# Arabidopsis thaliana HMGB1, High mobility group B protein 1

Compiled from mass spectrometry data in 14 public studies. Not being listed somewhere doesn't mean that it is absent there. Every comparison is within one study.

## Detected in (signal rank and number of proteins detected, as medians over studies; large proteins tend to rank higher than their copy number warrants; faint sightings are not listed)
dry seed  no. 420 of 2800 (1 study)
seed  no. 930 of 4400 (2 studies, 270 to 1600)
seedling  no. 2400 of 5400 (5 studies, 1400 to 4500)
whole plant  no. 3700 of 6500 (3 studies, 1300 to 4200)

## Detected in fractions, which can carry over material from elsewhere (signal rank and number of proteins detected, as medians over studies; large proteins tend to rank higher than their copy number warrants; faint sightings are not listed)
seed, monosomes  no. 1100 of 6300 (1 study)
seed, polysomes  no. 1300 of 5300 (1 study)

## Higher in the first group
Cvi-0 vs Col-0, imbibed seeds, monosomal fraction — seeds of Arabidopsis thaliana accession Cvi-0 vs seeds of Arabidopsis thaliana accession Col-0 — 3.8x (n=3)
Cvi-0 vs Col-0, imbibed seeds, polysomal fraction — seeds of Arabidopsis thaliana accession Cvi-0 vs seeds of Arabidopsis thaliana accession Col-0 — 6.4x (n=3)

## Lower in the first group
imbibed (48 h) vs after-ripened seeds, monosomal fraction — seeds of Arabidopsis thaliana accession Col-0 — 4.7x (n=3)
imbibed (48 h) vs freshly harvested seeds, polysomal fraction — seeds of Arabidopsis thaliana accession Col-0 — 6.8x (n=3)
carbon starvation vs control with carbon — Arabidopsis thaliana Col-0 plants — 1.8x (n=4)
nitrogen starvation vs control with nitrogen — Arabidopsis thaliana Col-0 plants — 4.2x (n=4)
nitrogen starvation vs control with nitrogen, in atg5 knockout — Arabidopsis thaliana plants — 4.4x (n=4)
nitrogen starvation vs control with nitrogen, in atg7 knockout — Arabidopsis thaliana plants — 4.6x (n=4)
nitrogen starvation vs control with nitrogen, in atg8 nine-gene mutant — Arabidopsis thaliana plants — 3.9x (n=4)

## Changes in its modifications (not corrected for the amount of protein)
K116 ubiquitination (K-ε-GG) (O49595): dexamethasone (10 µM, 6 h, VND7 induction) vs mock, in VND7-VP16-GR line — 10-day-old Arabidopsis thaliana seedlings — 3x higher (n=4)
S129 phosphorylation (O49595): phosphite vs phosphate-starved — Arabidopsis thaliana suspension cell cultures — 5.4x lower (n=3)
S132 phosphorylation (O49595): phosphite vs phosphate-starved — Arabidopsis thaliana suspension cell cultures — 2.5x lower (n=3)
S135 phosphorylation (O49595): phosphite vs phosphate-starved — Arabidopsis thaliana suspension cell cultures — 2.5x lower (n=3)
S137 phosphorylation (O49595): phosphate vs phosphate-starved — Arabidopsis thaliana suspension cell cultures — 2.6x lower (n=4)